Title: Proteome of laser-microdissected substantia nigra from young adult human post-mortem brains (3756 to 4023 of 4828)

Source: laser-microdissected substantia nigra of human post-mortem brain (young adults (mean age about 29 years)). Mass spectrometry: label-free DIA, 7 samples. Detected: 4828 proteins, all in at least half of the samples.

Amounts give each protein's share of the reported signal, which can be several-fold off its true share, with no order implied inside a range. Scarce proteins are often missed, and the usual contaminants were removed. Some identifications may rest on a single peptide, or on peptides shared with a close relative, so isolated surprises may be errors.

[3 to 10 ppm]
AACS; AAMDC; ABCD2; ACAN; AIF1L; AKR1C2; AKR7A3; AKT1S1; ALG1; AMZ2; ANKIB1; ANKRD29; ANKRD34A; APLP2; APOC3; APOH; ARHGAP12; ARHGAP26; ARHGEF11; ARL2BP; ARMC8; ARRB2; ARVCF; ATAD3B; ATE1.
BCAR1; BCL2L1; BID; BLOC1S2; BLTP3B; BORCS5; BORCS7; BRI3BP; BZW1; C6orf136; CACNB2; CACNB3; CAPS; CBX3; CCR8; CDC5L; CDKN1B; CELF4; CFH; CHN1; CLEC2L; CLVS1; COA7; COMMD9; CPSF6.
CPSF7; CPT1C; CSRP2; CYP4F11; DCUN1D1; DCUN1D3; DIP2A; DNAJC13; DOCK5; DOCK9; EEFSEC; EFR3A; EGLN1; EHHADH; EIF1B/EIF1; EIF4EBP2; EIF5B; ENTPD2; EPHA5; EPS15; ERC2; ESAM; FAM120B; FAM234B; FAM3C.
FBL; FBLN5; FHIT; FLNC; FNTB; FOXRED1; FUT9; GABRG2; GCAT; GCN1; GEMIN5; GLS; GNG12; GOLGA3; GPR12; GRAMD1A; GRN; GSTZ1; HAX1; HCCS; HDAC11; HDGFL2; HEATR5B; HMGA1; HYI.
IER3IP1; IGLV1-47; IGLV3-9/IGLV3-21; IGSF9B; ILK; ITGAM; JAGN1; JAK1; JMJD7; JOSD2; KCNAB1; KCNC1; KHDRBS3; KIF5A; KNDC1; KRT18; LAMTOR2; LIPA; LMF1; LNPEP; LPL; LSG1; LUC7L2; LYRM7; MAN2C1.
MARK4; MCC; MEAK7; MEMO1; MICU3; MLLT11; MMAA; MOB1B/MOB1A; MRI1; MRPL20; MRPL46; MRPS18B; MRPS2; MRPS23; MRPS25; MRTFB; MSRA; MT-ND2; MTARC1; MTMR6; NAA50; NAPEPLD; NCLN; NEO1; NES.
NEU3; NLRX1; NRGN; NUCB2; NUDT9; NUFIP2; NUMA1; OLFM3; OSBP2; OSBPL10; OSBPL9; OTUD6B; PBDC1; PCDH9; PHLDA3; PIGS; PIH1D1; PISD; POLR2B; POLR2K; PPFIA1; PPID; PPIP5K2; PPP1R12C; PPP1R16A.
PPP1R21; PPP4C; PRPF8; PRUNE1; PSMB8; PSME3; PTBP1; PTN; PTPN21; PTTG1IP; QNG1; RAB28; RAB33B; RAB3D; RAB8A; RAB9B; RBBP4; REEP6; RGS12; RIMKLA; RNASE1; RND2; RNF114; RNF214; RPS6KA5.
RRAS; RTRAF; RUFY2; SAR1B; SCN1A; SEC24A; SEMA4A; SERBP1; SF3B2; SFT2D2; SH2B1; SHANK2; SHC3; SHOC2; SLC16A7; SLC25A1; SLC35F3; SLC39A10; SLC6A15; SMC1A; SMIM13; SNRPB/SNRPN; SNTB2; SPAST; SPOCK2.
SPTBN5; SPTLC1; SSB; STARD7; STAT5B; STX18; STX6; SUGP2; SYTL5; TAX1BP1; TENM2; TMBIM1; TMEM120A; TMEM186; TMEM94; TPBG; TPGS1; TRA2A; TRAPPC13; TRAPPC8; TRIM9; TSG101; TSPAN3; TTC9C; TUBA3E.
UBASH3B; UBE3C; UBFD1; UBQLN4; UBR1; UCK2/UCK1; UFSP2; UQCR11; USP10; USP32; VIPAS39; VMP1; VNN3P; VPS35L; VTI1A; WASHC5; WDR54; ZZEF1.